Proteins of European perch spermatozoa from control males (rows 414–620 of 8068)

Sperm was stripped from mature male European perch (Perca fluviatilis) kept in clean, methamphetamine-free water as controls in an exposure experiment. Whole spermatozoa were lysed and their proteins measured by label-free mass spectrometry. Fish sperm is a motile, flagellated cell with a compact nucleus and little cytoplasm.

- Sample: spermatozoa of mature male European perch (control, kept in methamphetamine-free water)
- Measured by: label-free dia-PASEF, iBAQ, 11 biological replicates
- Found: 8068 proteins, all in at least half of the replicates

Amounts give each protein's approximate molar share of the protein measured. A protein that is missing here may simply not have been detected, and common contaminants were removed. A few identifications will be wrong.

- PFLUV_G00162550, BolA-like protein 2; 330 ppm
- EPR50_G00071010, 3-methyl-2-oxobutanoate dehydrogenase (2-methylpropanoyl-transferring); 330 ppm
- PFLUV_G00137650, Glutathione peroxidase; 330 ppm
- PFLUV_G00256090, N-alpha-acetyltransferase 50; 320 ppm
- PFLUV_G00075380, Cilia- and flagella-associated protein 157; 320 ppm
- PFLUV_G00116560, long-chain-fatty-acid--CoA ligase; 320 ppm
- PFLUV_G00120530, UBX domain-containing protein; 320 ppm
- PFLUV_G00165590, Phospholipid scramblase; 320 ppm
- PFLUV_G00124610, GB1/RHD3-type G domain-containing protein; 320 ppm
- EPR50_G00119800, TCTP domain-containing protein; 320 ppm
- PFLUV_G00002650, Uncharacterized protein; 320 ppm
- EPR50_G00114130, Nucleoporin NUP35; 320 ppm
- PFLUV_G00086940, Flotillin; 320 ppm
- PFLUV_G00141440, UBX domain-containing protein 4; 320 ppm
- PFLUV_G00255100, NADH dehydrogenase [ubiquinone] 1 beta subcomplex subunit 4; 310 ppm
- EPR50_G00102500, Ubiquitin carboxyl-terminal hydrolase; 310 ppm
- PFLUV_G00126430, Electron transfer flavoprotein-ubiquinone oxidoreductase; 310 ppm
- PFLUV_G00246070, Globin domain-containing protein; 310 ppm, detected in 9 of 11
- PFLUV_G00198560, Cilia- and flagella-associated protein 44; 310 ppm
- PFLUV_G00176450, Peptidase M16 N-terminal domain-containing protein; 310 ppm
- PFLUV_G00194920, Dehydrogenase/reductase SDR family member 11; 310 ppm
- PFLUV_G00114170, Retinal rod rhodopsin-sensitive cGMP 3,5-cyclic phosphodiesterase subunit delta; 310 ppm
- PFLUV_G00239490, MPN domain-containing protein; 310 ppm
- PFLUV_G00190000, Dipeptidyl peptidase 3; 310 ppm
- PFLUV_G00201920, Nucleoporin Nup133/Nup155-like N-terminal domain-containing protein; 310 ppm
- PFLUV_G00107560, WD repeat-containing protein 63; 300 ppm
- PFLUV_G00197210, Proteasome subunit beta; 300 ppm
- PFLUV_G00195270, ATP synthase subunit; 300 ppm
- PFLUV_G00264270, Guanylate kinase-like domain-containing protein; 300 ppm
- PFLUV_G00070330, Coronin; 300 ppm
- EPR50_G00148810, Thioesterase domain-containing protein; 300 ppm
- EPR50_G00145870, palmitoyl-protein hydrolase; 300 ppm
- PFLUV_G00038410, Cell division control protein 42 homolog; 300 ppm
- EPR50_G00243650, Peptidase M3A/M3B catalytic domain-containing protein; 300 ppm
- PFLUV_G00107150, Methylcrotonoyl-CoA carboxylase subunit alpha, mitochondrial; 300 ppm
- PFLUV_G00206130, Proteasome subunit beta; 300 ppm
- PFLUV_G00146070, Cilia- and flagella-associated protein 91; 300 ppm
- PFLUV_G00210600, Proteasome subunit alpha type; 300 ppm
- EPR50_G00086770, Phosphoglycerate mutase; 300 ppm
- PFLUV_G00215500, Uncharacterized protein; 300 ppm
- PFLUV_G00258920, Leucine-rich repeat-containing protein 34; 300 ppm
- EPR50_G00085810, Tripartite motif-containing protein 44; 300 ppm, detected in 7 of 11
- PFLUV_G00271290, Uncharacterized protein; 300 ppm
- EPR50_G00149190, Protein FAM92A1; 300 ppm
- PFLUV_G00011670, Uncharacterized protein; 290 ppm
- PFLUV_G00057240, AAA+ ATPase domain-containing protein; 290 ppm
- EPR50_G00072470, Tubulin alpha chain; 290 ppm
- PFLUV_G00083870, 3-hydroxyisobutyrate dehydrogenase; 290 ppm
- PFLUV_G00164080, AAA+ ATPase domain-containing protein; 290 ppm
- EPR50_G00110100, Stress-70 protein, mitochondrial; 290 ppm
- PFLUV_G00247750, GRAM domain-containing protein; 290 ppm
- PFLUV_G00259980, Synaptonemal complex protein 2 Spt16M-like domain-containing protein; 290 ppm, detected in 8 of 11
- PFLUV_G00081390, FXYD domain-containing ion transport regulator; 290 ppm
- PFLUV_G00213660, Calpain catalytic domain-containing protein; 290 ppm
- PFLUV_G00051380, Dynein light chain roadblock; 290 ppm
- PFLUV_G00153700, Glutathione transferase; 290 ppm
- PFLUV_G00223830, Calponin-homology (CH) domain-containing protein; 280 ppm
- PFLUV_G00242940, Cyclic nucleotide-binding domain-containing protein; 280 ppm
- PFLUV_G00121250, Ribose-phosphate pyrophosphokinase 1; 280 ppm
- PFLUV_G00110880, Ras-related protein Rab-8A; 280 ppm
- PFLUV_G00056070, Glucose-6-phosphate 1-dehydrogenase; 280 ppm
- PFLUV_G00268160, Ig-like domain-containing protein; 280 ppm
- PFLUV_G00002910, DUF4200 domain-containing protein; 280 ppm
- PFLUV_G00013380, AAA+ ATPase domain-containing protein; 280 ppm
- PFLUV_G00153120, NADH dehydrogenase [ubiquinone] iron-sulfur protein 6, mitochondrial; 280 ppm
- PFLUV_G00178600, Globin domain-containing protein; 280 ppm, detected in 9 of 11
- PFLUV_G00006140, NADH dehydrogenase [ubiquinone] 1 beta subcomplex subunit 7; 280 ppm
- PFLUV_G00230340, Enoyl reductase (ER) domain-containing protein; 280 ppm
- PFLUV_G00089960, C-mannosyltransferase DPY19L1; 280 ppm
- SIRT5, NAD-dependent protein deacylase sirtuin-5, mitochondrial; 280 ppm
- EPR50_G00065310, Ubiquitin carboxyl-terminal hydrolase MINDY; 280 ppm
- PFLUV_G00075300, Outer dense fiber protein 2; 280 ppm
- PFLUV_G00033920, EF-hand domain-containing protein; 270 ppm
- PFLUV_G00190650, T-complex protein 1 subunit zeta; 270 ppm
- PFLUV_G00272770, TOG domain-containing protein; 270 ppm
- PFLUV_G00158160, Proteasome subunit beta; 270 ppm
- PFLUV_G00135300, Ubiquitin-conjugating enzyme E2 variant 2; 270 ppm
- PFLUV_G00161070, Lipocalin/cytosolic fatty-acid binding domain-containing protein; 270 ppm
- PFLUV_G00256310, Glycine--tRNA ligase; 270 ppm, detected in 8 of 11
- PFLUV_G00086860, Ig-like domain-containing protein; 270 ppm
- PFLUV_G00237120, Glucosamine-6-phosphate isomerase; 270 ppm
- PFLUV_G00234160, Acylphosphatase; 270 ppm
- PFLUV_G00021960, NIPSNAP domain-containing protein; 270 ppm
- PFLUV_G00199360, Amidohydrolase-related domain-containing protein; 270 ppm
- PFLUV_G00088990, Thioredoxin domain-containing protein; 270 ppm
- EPR50_G00069480, Protein cornichon homolog 4; 270 ppm, detected in 10 of 11
- PFLUV_G00126210, S-(hydroxymethyl)glutathione dehydrogenase; 270 ppm
- EPR50_G00156610, Septin-type G domain-containing protein; 260 ppm
- PFLUV_G00172370, Glutaryl-CoA dehydrogenase, mitochondrial; 260 ppm
- EPR50_G00043400, Ubiquinol-cytochrome c reductase core protein 1; 260 ppm
- EPR50_G00148070, Cytosolic non-specific dipeptidase; 260 ppm
- EPR50_G00137360, Pyruvate dehydrogenase E1 component subunit alpha; 260 ppm
- PFLUV_G00084280, Cytosolic fatty-acid binding proteins domain-containing protein; 260 ppm
- PFLUV_G00131870, Small monomeric GTPase; 260 ppm
- PFLUV_G00102900, Hydrocephalus-inducing protein homolog; 260 ppm
- PFLUV_G00094300, Ubiquitin-like domain-containing protein; 260 ppm
- PFLUV_G00179210, Tubulin gamma chain; 250 ppm
- PFLUV_G00010050, ADP/ATP translocase; 250 ppm
- EPR50_G00162500, UV excision repair protein RAD23; 250 ppm
- PFLUV_G00229090, ribose-5-phosphate isomerase; 250 ppm
- PFLUV_G00277060, Elongation factor 1-beta; 250 ppm
- PFLUV_G00198750, Lipocalin/cytosolic fatty-acid binding domain-containing protein; 250 ppm
- PFLUV_G00162130, Spermatogenesis-associated protein 6 N-terminal domain-containing protein; 250 ppm
- PFLUV_G00019610, Bleomycin hydrolase; 250 ppm
- PFLUV_G00069200, Uncharacterized protein; 250 ppm
- PFLUV_G00157300, Leucine-rich repeat-containing protein 71; 250 ppm
- PFLUV_G00096550, Selenide, water dikinase 1; 250 ppm
- PFLUV_G00051300, DDB1- and CUL4-associated factor 1; 250 ppm
- PFLUV_G00072420, Calponin-homology (CH) domain-containing protein; 240 ppm
- PFLUV_G00094250, Alpha-aminoadipic semialdehyde synthase, mitochondrial; 240 ppm
- PFLUV_G00201490, MORN repeat-containing protein 3; 240 ppm
- PFLUV_G00082840, Stathmin-4; 240 ppm
- PFLUV_G00196930, Exonuclease domain-containing protein; 240 ppm
- PFLUV_G00070930, Cilia- and flagella-associated protein 251; 240 ppm
- EPR50_G00061280, Electron transfer flavoprotein subunit beta; 240 ppm
- CMPK1, UMP-CMP kinase; 240 ppm
- EPR50_G00005320, Cytochrome c oxidase subunit 4; 240 ppm
- PFLUV_G00202620, Transmembrane protein 38B; 240 ppm
- PFLUV_G00200920, proton-translocating NAD(P)(+) transhydrogenase; 240 ppm
- EPR50_G00125730, 3-dehydrosphinganine reductase; 240 ppm
- EPR50_G00014920, BBSome-interacting protein 1; 240 ppm
- PFLUV_G00005920, Uncharacterized protein; 230 ppm
- PFLUV_G00164690, Glycosyl hydrolase family 13 catalytic domain-containing protein; 230 ppm
- PFLUV_G00036190, NADH dehydrogenase [ubiquinone] iron-sulfur protein 3, mitochondrial; 230 ppm
- PFLUV_G00042240, Proteasome subunit alpha type; 230 ppm
- EPR50_G00055920, aspartate transaminase; 230 ppm
- PFLUV_G00195990, FBA domain-containing protein; 230 ppm
- PFLUV_G00167080, Prefoldin subunit 2; 230 ppm
- PFLUV_G00263880, Protein FAM3C; 230 ppm
- PFLUV_G00262820, Nucleoporin Nup37; 230 ppm
- PFLUV_G00142880, MSP domain-containing protein; 230 ppm
- EPR50_G00126860, Elongation factor 1-delta; 220 ppm
- PFLUV_G00246690, Aconitate hydratase, mitochondrial; 220 ppm
- PFLUV_G00064090, Endoplasmic reticulum transmembrane protein; 220 ppm
- PFLUV_G00077570, DUF4455 domain-containing protein; 220 ppm
- PFLUV_G00053690, Protein pitchfork; 220 ppm
- PFLUV_G00006740, Clathrin light chain; 220 ppm
- PFLUV_G00095690, Dynein axonemal intermediate chain 4; 210 ppm
- EPR50_G00109050, Cytochrome b-c1 complex subunit 8; 210 ppm
- EPR50_G00163750, ATP-dependent Clp protease proteolytic subunit; 210 ppm
- PFLUV_G00205030, DDHD domain-containing protein; 210 ppm
- PFLUV_G00272720, NADH-ubiquinone oxidoreductase 75 kDa subunit, mitochondrial; 210 ppm
- PFLUV_G00274130, Calponin-homology (CH) domain-containing protein; 210 ppm
- PFLUV_G00022170, RIIa domain-containing protein; 210 ppm
- PFLUV_G00059950, 6-phosphogluconate dehydrogenase, decarboxylating; 210 ppm
- PFLUV_G00038810, Nuclear casein kinase and cyclin-dependent kinase substrate 1a; 210 ppm
- PFLUV_G00081370, Succinate dehydrogenase [ubiquinone] flavoprotein subunit, mitochondrial; 210 ppm
- PFLUV_G00057850, RNA-binding protein 10; 210 ppm
- PFLUV_G00084020, Speriolin C-terminal domain-containing protein; 210 ppm
- PFLUV_G00079540, Aldehyde dehydrogenase, mitochondrial; 210 ppm
- EPR50_G00129680, NADH dehydrogenase [ubiquinone] 1 beta subcomplex subunit 3; 210 ppm
- PFLUV_G00231260, Propionyl-CoA carboxylase beta chain, mitochondrial; 210 ppm
- PFLUV_G00254650, Nucleoporin 58; 210 ppm
- PFLUV_G00043720, Small monomeric GTPase; 200 ppm
- PFLUV_G00006060, Anaphylatoxin-like domain-containing protein; 200 ppm
- EPR50_G00060100, Septin; 200 ppm
- PFLUV_G00069470, Centrosomal protein POC5; 200 ppm
- PFLUV_G00213930, PPIase cyclophilin-type domain-containing protein; 200 ppm
- PFLUV_G00061390, SUEL-type lectin domain-containing protein; 200 ppm
- PFLUV_G00257880, Retinol dehydrogenase 12, like; 200 ppm
- PFLUV_G00078470, Dynein regulatory complex protein 9; 200 ppm
- PFLUV_G00010750, ELMO domain-containing protein; 200 ppm
- EPR50_G00018300, 3-hydroxyacyl-CoA dehydrogenase; 200 ppm
- EPR50_G00060180, small monomeric GTPase; 200 ppm
- EPR50_G00113740, Ig-like domain-containing protein; 190 ppm, detected in 10 of 11
- PFLUV_G00071920, Succinyl-CoA:3-ketoacid-coenzyme A transferase; 190 ppm
- PFLUV_G00240400, PCI domain-containing protein; 190 ppm
- PFLUV_G00200850, NADH dehydrogenase [ubiquinone] 1 alpha subcomplex subunit 8; 190 ppm
- PFLUV_G00018100, Mitochondrial import inner membrane translocase subunit; 190 ppm
- SUCLA2, Succinate--CoA ligase; 190 ppm
- PFLUV_G00212310, DH domain-containing protein; 190 ppm
- EPR50_G00212370, PPM-type phosphatase domain-containing protein; 190 ppm
- PFLUV_G00095440, Protein disulfide-isomerase; 190 ppm
- PFLUV_G00223030, Sidoreflexin; 190 ppm
- PFLUV_G00131200, Selenoprotein J; 190 ppm
- EPR50_G00075810, Leucine rich repeat containing 23; 190 ppm
- PFLUV_G00228930, Cytochrome b5 heme-binding domain-containing protein; 190 ppm
- PFLUV_G00077020, Serpin domain-containing protein; 190 ppm
- EPR50_G00155990, Elongation factor Tu; 190 ppm
- PFLUV_G00245430, cAMP-dependent protein kinase type I-alpha regulatory subunit; 190 ppm
- PFLUV_G00075320, Prostaglandin E synthase 2; 190 ppm
- PFLUV_G00144990, Nucleoporin NSP1-like C-terminal domain-containing protein; 190 ppm
- EPR50_G00017010, UDP-glucose 6-dehydrogenase; 190 ppm
- PFLUV_G00161080, Proteasome subunit beta; 190 ppm
- PFLUV_G00169820, Ig-like domain-containing protein; 190 ppm
- PFLUV_G00126290, CH-like domain-containing protein; 180 ppm
- PFLUV_G00222290, Cilia- and flagella-associated protein 43; 180 ppm
- KATNAL2, Katanin p60 ATPase-containing subunit A-like 2; 180 ppm, detected in 8 of 11
- PFLUV_G00083590, Casein kinase II subunit beta; 180 ppm
- PFLUV_G00113190, Kynurenine--oxoglutarate transaminase 3; 180 ppm
- PFLUV_G00111260, Uncharacterized protein; 180 ppm, detected in 9 of 11
- PFLUV_G00088980, BCL2-associated athanogene 6; 180 ppm
- PFLUV_G00090420, Histone H3-like centromeric protein A; 180 ppm
- EPR50_G00093230, Glucose-6-phosphate isomerase; 180 ppm
- PFLUV_G00192210, Acetyltransferase component of pyruvate dehydrogenase complex; 180 ppm
- PFLUV_G00176570, IQ motif containing K; 180 ppm
- PFLUV_G00032950, Dynein regulatory complex subunit 4; 180 ppm
- PFLUV_G00233720, ubiquitinyl hydrolase 1; 180 ppm
- EPR50_G00048980, 2-oxoglutarate dehydrogenase complex component E1; 180 ppm
- PFLUV_G00243400, Leucine-rich repeat-containing protein 51; 180 ppm
- PFLUV_G00076310, Ubiquitin-like domain-containing protein; 180 ppm
- PFLUV_G00234980, C-1-tetrahydrofolate synthase, cytoplasmic; 180 ppm
- PFLUV_G00150900, S-formylglutathione hydrolase; 180 ppm
- PFLUV_G00214070, Superoxide dismutase; 180 ppm
- PFLUV_G00177610, ATP synthase subunit d, mitochondrial; 170 ppm
- EPR50_G00226240, small monomeric GTPase; 170 ppm
- EPR50_G00135310, Flotillin; 170 ppm